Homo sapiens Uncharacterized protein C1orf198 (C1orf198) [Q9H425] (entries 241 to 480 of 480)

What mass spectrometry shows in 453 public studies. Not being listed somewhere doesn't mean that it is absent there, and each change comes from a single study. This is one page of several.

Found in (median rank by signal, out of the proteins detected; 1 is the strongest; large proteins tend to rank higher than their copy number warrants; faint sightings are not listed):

* K562 cells	#4700 of 8100 (5 studies, 2500 to 5200)
* SaOS-2 cells	#4400 of 7000 (1 study)
* 1321N1 cells	#5500 of 11000 (1 study)
* SK-MEL-28 cells	#5500 of 11000 (1 study)
* HCT116 cells	#4900 of 8500 (6 studies, 3400 to 5300)
* T47D cells	#4000 of 5800 (2 studies, 3300 to 4800)
* HAP1 cells	#4700 of 7600 (3 studies, 4200 to 5200)
* SK-MEL-147 cells	#4800 of 8000 (1 study)
* LNCaP AI cells	#4400 of 6700 (1 study)
* OECM-1 cells	#4400 of 6700 (1 study)
* HMC3 cells	#4900 of 8100 (2 studies, 4000 to 5700)
* fibroblasts (Homo sapiens with human cytomegalovirus)	#4400 of 6600 (1 study)
* BT-549 cells	#4700 of 7500 (1 study)
* A431 cells	#4900 of 8000 (2 studies, 4800 to 4900)
* H441 cells	#4800 of 7700 (2 studies, 4700 to 5000)
* Jurkat cells	#4800 of 7700 (3 studies, 4500 to 5300)
* urothelial cells (Homo sapiens with BK polyomavirus)	#4800 of 7500 (1 study)
* HT-29 cells	#5200 of 9100 (3 studies, 2900 to 5600)
* organotypic epidermis	#4500 of 6700 (1 study)
* HUVEC	#5200 of 8900 (2 studies, 5100 to 5300)
* HaCaT cells	#5100 of 8400 (3 studies, 3000 to 5400)
* QBI-293 cells	#4600 of 7000 (1 study)
* aortic endothelial cells	#5200 of 8600 (1 study)
* 1BR3-hTERT cells	#4800 of 7400 (1 study)
* KM12SM cells	#4600 of 6700 (1 study)
* urothelial cells	#4900 of 7500 (1 study)
* LM2 cells	#4800 of 7100 (1 study)
* trophectoderm-like cells	#5300 of 8600 (1 study)
* MFM223 and MDA-MB-231 cells	#4800 of 6900 (1 study)
* giant cell tumor of bone cells	#4900 of 7000 (1 study)
* lung endothelial cells	#5400 of 8500 (1 study)
* HMy2.C1R cells	#5100 of 7700 (1 study)
* SU.86.86 cells	#5200 of 7900 (1 study)
* OPM-2 cells	#5300 of 8100 (1 study)
* head and neck squamous cell carcinoma tumor	#5600 of 9200 (1 study)
* LNCaP cells	#5500 of 8800 (1 study)
* kidney endothelial cells	#5400 of 8500 (1 study)
* KBM-7 cells	#5200 of 7500 (1 study)
* PC-3 cells	#5200 of 7600 (3 studies, 4700 to 6100)
* gastric cancer cell lines	#5200 of 7500 (1 study)
* cholangiocytes	#5200 of 7500 (1 study)
* iPSC-derived macrophages	#5900 of 9100 (1 study)
* NCI-H2030 cells	#5500 of 7900 (1 study)
* NCI-H1975 cells	#5500 of 7900 (1 study)
* brain endothelial cells	#5700 of 8500 (1 study)
* PSN1 cells	#5900 of 8900 (1 study)
* lymphoma cell lines	#6100 of 9100 (1 study)

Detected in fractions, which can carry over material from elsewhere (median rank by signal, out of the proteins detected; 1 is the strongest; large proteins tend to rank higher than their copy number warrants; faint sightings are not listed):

* foreskin fibroblasts, cytoplasm	#1300 of 5900 (1 study)
* fibroblasts, cytosol	#1400 of 6100 (1 study)
* fibroblasts, cytosol (Homo sapiens with Murine respirovirus)	#1400 of 5900 (1 study)

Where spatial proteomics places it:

* plasma membrane (UniProt gives cytoplasm)	THP-1 cells, iNeurons, A549 cells
* cytosol, including cytoskeleton	HCC827 cells, NCI-H322 cells
* cytosol	SGBS adipocytes, SGBS preadipocytes

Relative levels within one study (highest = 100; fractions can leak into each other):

* HCC1187 cells 100, HCC1569 cells 55, HCC1937 cells 48, HCC70 cells 46, down to MCF7 cells 38
* HCC1599 cells 100, HCC2157 cells 73, HCC1937 cells 72, MDA-MB-468 cells 59, down to BT-549 cells 34
* hepatic stellate cells 100, liver sinusoidal endothelial cells 1
* foreskin fibroblasts 100, embryoid bodies 36, induced pluripotent stem cells 23
* induced pluripotent stem cells 100, HT-29 cells 100, RKO cells 57
* foreskin fibroblasts 100, embryoid bodies 61, embryonic stem cells 44
* foreskin fibroblasts 100, embryoid bodies 56, embryonic stem cells 44
* COR-L24 cells 100, SU.86.86 cells 17, KYSE-270 cells 13, TT cells 11
* white adipose tissue 100, adipocytes 34, stromal vascular fraction 26
* RPE1 cells 100, U2OS cells 57, HEK293T cells 43, HCT116 cells 29
* SNU-182 cells 100, PH5CH hepatocytes 41, Hep3B cells 16, Huh7 cells 12, down to HuH-1 cells 3
* SNU-182 cells 100, PH5CH cells 41, PH5CM-LTb1 cells 27, PH5CH-LTm cells 21, down to HuH-1 cells 3
* pancreatic stellate cells 100, PANC-1 and stellate cell co-culture 15
* pancreatic stellate cells 100, PANC-1 and stellate cell co-culture 24
* KURAMOCHI cells 100, A2780 cells 47, OVSAHO cells 28, IGROV1 cells 15, down to JHOC-5 cells 10

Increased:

* thalidomide-degrader-resistant vs parental, in human A1847 ovarian cancer cells: quantified only in Thal-resistant (n=4)
* vemurafenib (24 h) vs untreated, in human A375 melanoma cells: 1.7× (n=3)
* doxycycline-induced EWSR1-FLI1 knockdown vs untreated, in human A673 Ewing sarcoma cells with doxycycline-inducible EWSR1-FLI1 shRNA: 1.9× (n=3)
* TGS1 knockdown vs control shRNA, in human acute myeloid leukaemia cells: 1.7× (n=3)
* osteogenic induction for 14 days vs growth medium (day 0), mock control cells, in human ASC/TERT1 adipose-derived mesenchymal stem cells carrying an empty vector: 4.8× (n=3)
* osteogenic induction for 14 days vs growth medium (day 0), control shRNA cells, in human ASC/TERT1 adipose-derived mesenchymal stem cells carrying a control shRNA vector: 5× (n=3)
* HIV-1 and SARS-CoV-2 co-infection vs mock, in primary human brain astrocytes cultured from healthy cortical tissue: 1.4× (n=3)
* Torin vs DMSO, in cultured human cells (FamC set): 1.3× (n=4)
* 60 days of differentiation vs undifferentiated stem cells, in human neocortex-derived neuroepithelial stem cell cultures: 1.9× (n=3)
* 90 days of differentiation vs undifferentiated stem cells, in human neocortex-derived neuroepithelial stem cell cultures: 2.5× (n=3)
* 120 days of differentiation vs undifferentiated stem cells, in human neocortex-derived neuroepithelial stem cell cultures: 12× (n=2)
* embryoid bodies vs iPSCs, in embryoid bodies differentiated from human hi12 iPSCs vs human hi12 induced pluripotent stem cells: 1.5× (n=3)
* embryoid body differentiation vs undifferentiated stem cells, in embryoid bodies differentiated from human H9 embryonic stem cells vs human H9 embryonic stem cells: 1.4× (n=3)
* AAV5 triple transfection (72 h) vs mock transfection, in human FreeStyle 293-F (HEK293) suspension cells: 2.9× (n=3)
* MG132 vs DMSO in complete medium, in human HEK293T cells: 2.1× (n=4)
* elesclomol with CuCl2 vs vehicle (DMSO), in human HT-1080 fibrosarcoma cells: 1.5× (n=3)
* ionizing radiation-induced senescence vs proliferating cells, in human hTERT RPE-1 retinal pigment epithelial cells: 3.3× (n=4)
* DMAG-17 (3 days) vs untreated, in proliferative early-passage human IMR90 lung fibroblasts: 1.6× (n=3)
* day 60 vs day 5 of maturation, wild type, in human iPSC-derived cardiomyocytes: 6.9× (n=3)
* iPSC-derived endothelial cells (day 21) vs undifferentiated iPSCs, in human iPSC-derived endothelial cells vs human induced pluripotent stem cells: 2.7× (n=3)
* day 21 of neuronal differentiation vs undifferentiated iPSCs, in human KOLF2.1J iPSCs differentiated into neurons in culture: 1.6× (n=5)
* day 28 of neuronal differentiation vs undifferentiated iPSCs, in human KOLF2.1J iPSCs differentiated into neurons in culture: 1.8× (n=5)
* day 7 of differentiation vs day 0 iPSCs, in human Ff-I01 iPSCs differentiated into hepatocyte-like cells in 2D culture: 1.3× (n=3)
* ATP6V1E1 knockdown vs non-targeting control, in lysosomes isolated by Lyso-IP from human K562 CRISPRi cells (total lysosomal extract): 2.1× (n=3)
* differentiation day 2 (48 h) vs proliferating myoblasts (day -1), in immortalized human KM155C25 skeletal muscle satellite cells: 1.9× (n=3)
* differentiation day 3 (72 h) vs proliferating myoblasts (day -1), in immortalized human KM155C25 skeletal muscle satellite cells: 3.2× (n=3)
* differentiation day 4 (96 h) vs proliferating myoblasts (day -1), in immortalized human KM155C25 skeletal muscle satellite cells: 3.9× (n=3)
* aortic valve stenosis vs mitral valve regurgitation, in left ventricular myocardial tissue of human adults: 2.9× (n=17)
* doxycycline-induced EWSR1-FLI1 knockdown vs untreated, in human MHH-ES-1 Ewing sarcoma cells with doxycycline-inducible EWSR1-FLI1 shRNA: 5.2× (n=3)
* PMA vs untreated, in human MO3.13 oligodendroglial cell line: 3.3× (n=3)
* IGF1 supplementation vs none, day 5 of differentiation, in primary human myotubes differentiated in culture from skeletal muscle myoblasts in serum-free medium: 5.1× (n=4)
* IGF1 supplementation vs none, day 7 of differentiation, in primary human myotubes differentiated in culture from skeletal muscle myoblasts in serum-free medium: 2.5× (n=4)
* IGF1 supplementation vs none, day 8 of differentiation, in primary human myotubes differentiated in culture from skeletal muscle myoblasts in serum-free medium: 2.5× (n=4)
* IGF1 supplementation vs none, day 9 of differentiation, in primary human myotubes differentiated in culture from skeletal muscle myoblasts in serum-free medium: 2× (n=4); this study has 2 more such comparisons
* EZH2 inhibitor vs DMSO, in human OCI-Ly7 diffuse large B cell lymphoma cells: 2× (n=4)
* EZH2 inhibitor vs DMSO, in human OCI-Ly8 diffuse large B cell lymphoma cells: 1.5× (n=4)
* MEK inhibitor (72 h) vs DMSO, in human high-grade serous ovarian cancer cells: 2.5× (n=3)
* RMC-7977 (168 h) vs DMSO, in human PANC-1 pancreatic cancer cells: 1.8× (n=3)
* signet ring carcinoma cells vs non-cancerous epithelial cells, in laser-microdissected cells from formalin-fixed prostate tissue of a patient with signet ring cell carcinoma: 1.9× (n=3)
* day 8 vs day 0 of neuronal induction, 2D culture, in human ReNcell neural stem cells differentiated into neurons: 1.9× (n=2)
* day 18 vs day 0 of neuronal induction, 2D culture, in human ReNcell neural stem cells differentiated into neurons: 1.5× (n=2)
* palbociclib alone (enlarged) vs palbociclib plus Torin1 for 6 days, in human RPE1 cells arrested in G1 with palbociclib: 1.3× (n=3)
* differentiated vs undifferentiated, wild type, in human SH-SY5Y neuroblastoma cells: 1.6× (n=3)
* doxycycline-induced EWSR1-FLI1 knockdown vs untreated, in human TC-32 Ewing sarcoma cells with doxycycline-inducible EWSR1-FLI1 shRNA: 1.6× (n=3)
* semantic dementia vs non-demented controls, in laser-microdissected grey matter of temporal cortex from human post-mortem brain: 1.8× (n=22)
* early-onset Alzheimer's disease vs age-matched cognitively unimpaired younger controls, in post-mortem middle temporal lobe grey matter from human donors: 1.6× (n=11)
* 2% DMSO vs N2B27 medium without DMSO, in human naive pluripotent stem cells differentiated in 2D culture toward trophectoderm: 1.6×

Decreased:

* adrenocortical tumour vs normal adrenal tissue, in adrenal gland tissue from children: 1.9× (n=32)
* EBV infection (4 days) vs uninfected, in primary B cells isolated from human peripheral blood and cultured: 2.2× (n=3)
* EBV infection (7 days) vs uninfected, in primary B cells isolated from human peripheral blood and cultured: 2.4× (n=3)
* EBV infection (14 days) vs uninfected, in primary B cells isolated from human peripheral blood and cultured: 2.9× (n=3)
* EBV infection (28 days) vs uninfected, in primary B cells isolated from human peripheral blood and cultured: 2.3× (n=3)
* adipogenic differentiation (14 days) vs undifferentiated, in human bone marrow-derived mesenchymal stromal cells expanded in culture: 3.1× (n=5)
* cortical organoids (BrainPhys medium) vs undifferentiated iPSCs, in 10-week cortical organoids differentiated from human induced pluripotent stem cells vs human induced pluripotent stem cells (UCLiOO017-A-1 line): 2.1× (n=3)
* Torin plus ATR inhibitor vs Torin alone, in cultured human cells (FamC set): 1.4× (n=4)
* rosiglitazone vs solvent control, in adipocytes differentiated in culture from stromal vascular fraction cells of human subcutaneous adipose tissue: 2.4× (n=7)
* orthochromatic stage vs polychromatophilic stage, in FACS-sorted erythroid cells from in vitro differentiation of human CD34+ hematopoietic stem and progenitor cells: 1.6× (n=4)
* Orf9b expression vs mock, in TOM70 knockdown cells, in human HEK293 cells grown on glucose medium: quantified only in TOM70 KD mock (n=4)
* BI03058451 (1 µM, 24 h) vs DMSO, in human HEK293 cells: 1.4× (n=3)
* cycloheximide (100 µg/ml, 24 h) vs DMSO, in human HEK293 cells: 1.4× (n=3)
* CC-885 (1 µM, 24 h) vs DMSO, in human HEK293 cells: 1.3× (n=3)
* miR-34a vs negative control siRNA, in human HEK293T cells: 1.3× (n=5)
* abasic-modified miR-34a vs negative control siRNA, in human HEK293T cells: 1.3× (n=5)
* PNPLA3-I148M vs wild-type PNPLA3, in human Hep3B hepatoma cells with endogenous PNPLA3 (HiBiT-tagged): 1.5× (n=8)
* PNPLA3-I148M vs wild-type PNPLA3, both treated with oleic acid for 16 h, in human Hep3B hepatoma cells with endogenous PNPLA3 (HiBiT-tagged): 1.3× (n=8)
* HCMV infection (48 h) vs mock, in wild-type cells, in human HFF-1 foreskin fibroblasts: 2.7× (n=4)
* HCMV infection (72 h) vs mock, in wild-type cells, in human HFF-1 foreskin fibroblasts: 3.2× (n=4)
* HCMV infection (48 h) vs mock, in ZAP knockout cells, in human HFF-1 foreskin fibroblasts: 1.9× (n=4)
* HCMV infection (72 h) vs mock, in ZAP knockout cells, in human HFF-1 foreskin fibroblasts: 3.4× (n=4)
* MVA infection (8 h) vs mock-infected, in human HFFF-TERT telomerase-immortalised foreskin fibroblasts: 1.6× (n=2)
* MVA infection (12 h) vs mock-infected, in human HFFF-TERT telomerase-immortalised foreskin fibroblasts: 1.7× (n=2)
* MVA infection (18 h) vs mock-infected, in human HFFF-TERT telomerase-immortalised foreskin fibroblasts: 1.9× (n=2)
* MVA infection with cytosine arabinoside (18 h) vs mock-infected, in human HFFF-TERT telomerase-immortalised foreskin fibroblasts: 1.5× (n=2)
* narciclasine (24 h) vs DMSO, in human HMC3 microglial cells: 1.8× (n=3)
* Torin2 (24 h) vs DMSO, in human HMC3 microglial cells: 1.9× (n=3)
* replicative senescent vs proliferative, in NP-40-insoluble fraction of human IMR90 lung fibroblasts: 1.5× (n=4)
* replicative senescent vs proliferative, in NP-40-soluble fraction of human IMR90 lung fibroblasts: 1.5× (n=4)
* day 6 vs day 0 of neuronal differentiation, in H9 human embryonic stem cells differentiating into induced neurons by NGN2 induction: 1.4× (n=2)
* day 12 vs day 0 of neuronal differentiation, in H9 human embryonic stem cells differentiating into induced neurons by NGN2 induction: 1.3× (n=2)
* iPSC 201B7 vs parental dermal fibroblasts, in human induced pluripotent stem cells 201B7 vs human dermal fibroblasts HDF1388 in culture: 2.7× (n=3)
* aneurysm tissue without thrombus vs control aorta, in infrarenal abdominal aorta tissue from human adults: 4.6× (n=5)
* JC polyomavirus infection (day 14) vs mock infection, in small extracellular vesicles from the supernatant of human iPSC-derived astrocytes: 1.5× (n=4)
* JC polyomavirus infection (day 21) vs mock infection, in small extracellular vesicles from the supernatant of human iPSC-derived astrocytes: 1.9× (n=4)
* JC polyomavirus infection (day 28) vs mock infection, in small extracellular vesicles from the supernatant of human iPSC-derived astrocytes: 2.4× (n=4)
* TNFα and IL-1β stimulation (14 days) vs unstimulated, in small extracellular vesicles from the supernatant of human iPSC-derived astrocytes: 2.3× (n=5)
* HSV-1 (MOI 0.1, 5 days) vs mock infection, in human iPSC-derived (KOLF2.1J) neurons differentiated for 21 days: 1.6× (n=3)
* HSV-1 (MOI 1, 5 days) vs mock infection, in human iPSC-derived (KOLF2.1J) neurons differentiated for 21 days: 1.6× (n=3)
* day 11 of differentiation vs day 0 iPSCs, in human Ff-I01 iPSCs differentiated into hepatocyte-like cells in 2D culture: 1.7× (n=3)
* day 13 of differentiation vs day 0 iPSCs, in human Ff-I01 iPSCs differentiated into hepatocyte-like cells in 2D culture: 1.6× (n=3)
* chronic BRAF-inhibitor resistant vs parental, both DMSO-treated, in human K029A melanoma cells: 1.8× (n=3)
* hepatocellular carcinoma vs intrahepatic cholangiocarcinoma on normal liver, in fresh-frozen tumour tissue from patients with liver or bile duct cancers: 4.2× (n=6)
* compound T (48 h) vs DMSO, in human LNCaP cells: 1.9× (n=3)
* idiopathic pulmonary fibrosis vs control, in lung tissue biopsies from adult patients: 2.1× (n=11)
* lung tumor vs normal tumor-adjacent tissue, in lung tissue of non-small cell lung cancer patients: 1.9× (n=25)
* tamoxifen-resistant (TAMR) vs parental, both serum-starved and unstimulated, in human MCF7 breast cancer cells: 1.9× (n=3)
* TR-57 (150 nM, 48 h) vs DMSO vehicle, in human MDA-MB-231 triple-negative breast cancer cells: 2.6× (n=11)
* WEHI-092 (10 µM, 24 h) vs DMSO, in human MiaPaCa-2 pancreatic cancer cells: 1.8× (n=5)
* ALKAL2 with lorlatinib vs ALKAL2 alone, 24 h, in human NB1 neuroblastoma cells: 1.4× (n=2)
* 10 µM TBBPS vs DMSO (8 days), in in vitro differentiated human SGBS adipocytes: 1.6× (n=4)
* 10 µM TCBPS vs DMSO (8 days), in in vitro differentiated human SGBS adipocytes: 1.5× (n=4)
* retinoic acid in 10% FBS for 6 days vs undifferentiated, in human SH-SY5Y neuroblastoma cells: 1.9× (n=3)
* retinoic acid then retinoic acid plus TPA in 10% FBS for 6 days vs undifferentiated, in human SH-SY5Y neuroblastoma cells: 2× (n=3)
* retinoic acid in 3% FBS for 6 days vs undifferentiated, in human SH-SY5Y neuroblastoma cells: 1.7× (n=3)
* retinoic acid then retinoic acid plus TPA in 3% FBS for 6 days vs undifferentiated, in human SH-SY5Y neuroblastoma cells: 1.7× (n=3)
* differentiation for 10 days vs undifferentiated, wild type, in human SH-SY5Y neuroblastoma cells: 3× (n=3)
* 7 days after wounding vs 1 day after wounding, in full-thickness skin biopsies from leg wounds of healthy older adults: 2× (n=14)
* CDS2 knockout vs control sgRNA, in human SK-MEL-2 melanoma cells: 1.5× (n=4)
* hypoxia vs normoxia, both at pH 6.4, in human SW1222 colorectal cancer cells: 2.4× (n=3)
* acidic pH 6.4 vs pH 7.4, both in hypoxia, in human SW1222 colorectal cancer cells: 1.6× (n=3)
* MVA infection (4 h) vs mock-infected (4 h), in PMA-differentiated human THP-1 macrophages: 1.9× (n=2)
* MVA infection (12 h) vs mock-infected (12 h), in PMA-differentiated human THP-1 macrophages: 3.5× (n=2)
* MVA infection with cytosine arabinoside (12 h) vs mock-infected (12 h), in PMA-differentiated human THP-1 macrophages: 3.1× (n=2)
* heat-inactivated MVA (12 h) vs mock-infected (12 h), in PMA-differentiated human THP-1 macrophages: 1.7× (n=2)
* Nutlin-3a (24 h) vs DMSO, in RFX7 knock-out cells, in human U2OS osteosarcoma cells: 1.8× (n=10)
* TBXT-inhibiting DARPin D4 vs control DARPin E3_5, both with non-targeting sgRNA, in human UM-Chor1 chordoma cells expressing Cas9: 3.3× (n=3)
* TBXT-inhibiting DARPin D4 vs control DARPin E3_5, both with IGFBP3 knockout, in human UM-Chor1 chordoma cells expressing Cas9: 2.4× (n=3)

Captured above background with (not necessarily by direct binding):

* BirA*-METTL16 (N-terminal) pull-down vs NLS-BirA*, in streptavidin BioID pull-downs from human HEK293 T-REx Flp-In cells: 2.9× (n=3)
* BirA*-FLAG-HDLBP induced (doxycycline) vs uninduced, both with biotin, in streptavidin pull-downs of biotinylated proteins from human HEK293 Flp-In T-REx cells carrying BirA*-FLAG-HDLBP: quantified only in HDLBP BioID (n=2)
* TurboID-SCAPER pull-down vs untagged cells, both with combretastatin A4, in streptavidin pull-downs of biotinylated proteins from human Flp-In T-REx HEK293 cells: quantified only in SCAPER CA4 (n=2)
* HA-miniTurboID-DPP9 pull-down vs DPP9 knockout cells without bait, in streptavidin pull-downs of biotinylated proteins from human HEK293 DPP9 knockout Flp-In T-REx cells: quantified only in mTB-DPP9 bait (n=3)
* HA-miniTurboID-DPP9 S730A pull-down vs cells without bait, both with thapsigargin, in streptavidin pull-downs of biotinylated proteins from human HEK293 DPP9 knockout Flp-In T-REx cells: quantified only in mTB-DPP9 S730A bait (n=2)
* miniTurbo-CSNK1G1 (30 min biotin) vs miniTurbo-V5 alone (60 min biotin), in streptavidin pull-downs from human HEK293T cells: quantified only in CK1γ1 bait (n=3)
* PSMC2-BirA* pull-down vs BirA* alone, in streptavidin pull-downs from human HEK293T (Flp-In T-REx 293) cells with tetracycline-induced expression of the biotin ligase BirA*, grown with biotin: 4.4× (n=4)
* TurboID::SQSTM1 pull-down vs TurboID alone, in streptavidin pull-downs of biotinylated proteins from human HEK-293T cells transduced with lentiviral constructs: 11× (n=4)
* Kv1.3-TurboID fusion pull-down vs non-TurboID control pull-down, in streptavidin pull-downs of biotinylated proteins from human Jurkat T cells: quantified only in Kv1.3-TurboID (n=3)
* UltraID-MALT1 wild type vs UltraID-P2A-MALT1 control, in streptavidin pull-downs of biotin-labelled proteins from MALT1-knockout Jurkat cells reconstituted with UltraID constructs: quantified only in UltraID-MALT1 wt (n=3)

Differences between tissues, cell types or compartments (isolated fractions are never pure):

* density fraction 8 vs fraction 1, in extracellular vesicles isolated by density gradient from postmortem brain tissue of individuals with Alzheimer's disease: 2.1× lower (n=5)
* cancer-associated fibroblasts vs cancer cell lines, in Homo sapiens: 5.2× higher (n=3)
* isolated cerebral vessels vs bulk cortical tissue, in cortical brain tissue of healthy adult humans: 5.1× lower (n=4)
* fibroblasts vs iPSCs, in Homo sapiens: 4.4× higher (n=3)
* foreskin fibroblasts vs H9 embryonic stem cells, in Homo sapiens: 2.3× higher (n=3)
* foreskin fibroblasts vs HS980 embryonic stem cells, in Homo sapiens: 2.3× higher (n=3)
* nuclear vs cytoplasmic fraction, mock-infected, in Homo sapiens foreskin fibroblasts: 2.4× lower (n=3)
* hepatic stellate cells vs hepatocytes, in Homo sapiens: quantified only in Stellate cells (n=3)
* HepG2 cells vs PH5CH hepatocytes, in Homo sapiens: 8.3× lower (n=3)
* HLE cells vs PH5CH hepatocytes, in Homo sapiens: 5.4× lower (n=3)
* KURAMOCHI vs OVSAHO cells, in Homo sapiens: 3.4× higher (n=6)
* KURAMOCHI vs NIHOVCAR3 cells, in Homo sapiens: 9.7× higher (n=6)
* KURAMOCHI vs CAOV3 cells, in Homo sapiens: 6.7× higher (n=6)
* nucleus vs whole cell input, in human neural stem cells: 1.6× lower (n=4)
* nucleus vs cytosol, in human neural stem cells: 1.7× lower (n=4)
* stroma vs tumor epithelium, in Homo sapiens: 3.6× higher (n=15)
* PC3 vs 22RV1 cells, both vehicle controls in full medium, in Homo sapiens: 2.2× lower (n=2)
* RKO cells vs iPSCs, in Homo sapiens: 1.7× lower (n=3)
* fibroblast-like synoviocytes vs mesenchymal stromal cells, in Homo sapiens: 3.1× lower (n=5)
* whole adipose tissue vs stromal vascular fraction, in Homo sapiens: 4.1× higher (n=7)

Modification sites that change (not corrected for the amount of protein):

* S162 phosphorylation (Q9H425): 30 min anti-IgM stimulation vs unstimulated, both with DMSO solvent, in human BL-2 Burkitt lymphoma cells: 5.1× higher (n=2)
* S17 phosphorylation (Q9H425): 30 min anti-IgM stimulation vs unstimulated, both with DMSO solvent, in human BL-2 Burkitt lymphoma cells: 1.5× higher (n=2)
* S171 phosphorylation (Q9H425): CRP-XL (10 µg/ml, 5 min) vs resting, in washed blood platelets from healthy adult volunteers: 2× lower (n=5)
* S175 phosphorylation (Q9H425): CRP-XL (10 µg/ml, 5 min) vs resting, in washed blood platelets from healthy adult volunteers: 1.6× lower (n=5)
* S175 phosphorylation (Q9H425): 10% serum (10 min) vs untreated, in human DLD-1 cells: 1.6× lower (n=4)
* S175 phosphorylation (Q9H425): 10% serum (10 min) vs untreated, in human HaCaT cells: 1.9× lower (n=4)
* S175 phosphorylation (Q9H425): 10% serum (10 min) vs untreated, in human ML-1 cells: 1.8× lower (n=4)
* S175 phosphorylation (Q9H425): DYRK1B-SFB overexpression (doxycycline, 36 h) vs DYRK1B control line, in human RPE1 epithelial cells: 1.9× lower (n=2)
* S175 phosphorylation (Q9H425): 2 µM rosiglitazone vs solvent control, in differentiated human SGBS adipocytes at day 12: 6.5× lower (n=4)
* S175 phosphorylation (Q9H425): 4 days vs 0 min of differentiation, in human pluripotent stem cells differentiating into cerebral organoids: 1.4× higher (n=4)
* S175 phosphorylation (Q9H425): 8 days vs 0 min of differentiation, in human pluripotent stem cells differentiating into cerebral organoids: 1.7× higher (n=4)
* S175 phosphorylation (Q9H425): 10 µM L41 (72 h) vs untreated, in human U251 glioblastoma cells: 2.4× higher (n=4)
* S246 phosphorylation (Q9H425): 30 min anti-IgM stimulation vs unstimulated, both with DMSO solvent, in human BL-2 Burkitt lymphoma cells: 2.4× higher (n=2)
* S259 phosphorylation (Q9H425): 10% serum (10 min) vs untreated, in human cardiac myocytes (HCM) in culture: 12× lower (n=4)
* S289 phosphorylation (Q9H425): 30 min anti-IgM stimulation vs unstimulated, both with DMSO solvent, in human BL-2 Burkitt lymphoma cells: 2.1× higher (n=2)
* S289 phosphorylation (Q9H425): 10% serum (10 min) vs untreated, in human cardiac myocytes (HCM) in culture: 1.6× higher (n=4)
* S289 phosphorylation (Q9H425): Salmonella infection (30 min) vs uninfected, in human HCT116 cells: 2× higher (n=3)
* S289 phosphorylation (Q9H425): Salmonella infection (2 h) vs uninfected, in human HCT116 cells: 1.9× higher (n=3)
* S289 phosphorylation (Q9H425): GLP-1 (100 nM) vs buffer with 10 mM glucose, in human pancreatic islets from an organ donor: 2.2× lower (n=4)
* S35 phosphorylation (Q9H425): 10% serum (10 min) vs untreated, in human ML-1 cells: 7.2× lower (n=4)
* S35 phosphorylation (Q9H425): vvDD-IL2 vaccinia virus infection vs mock, in human PANC-1 pancreatic carcinoma cells: 1.6× lower (n=4)
* S37 phosphorylation (Q9H425): 10% serum (10 min) vs untreated, in human cardiac myocytes (HCM) in culture: 2.3× lower (n=4)
* S37 phosphorylation (Q9H425): vvDD-IL2 vaccinia virus infection vs mock, in human PANC-1 pancreatic carcinoma cells: 1.6× lower (n=4)
* S37 phosphorylation (Q9H425): DYRK1B-SFB overexpression (doxycycline, 36 h) vs DYRK1B control line, in human RPE1 epithelial cells: 2.9× higher (n=2)
* T211 phosphorylation (Q9H425): 30 min anti-IgM stimulation vs unstimulated, both with DMSO solvent, in human BL-2 Burkitt lymphoma cells: 1.4× lower (n=2)
* T211 phosphorylation (Q9H425): 10% serum (10 min) vs untreated, in human HaCaT cells: 4.1× lower (n=4)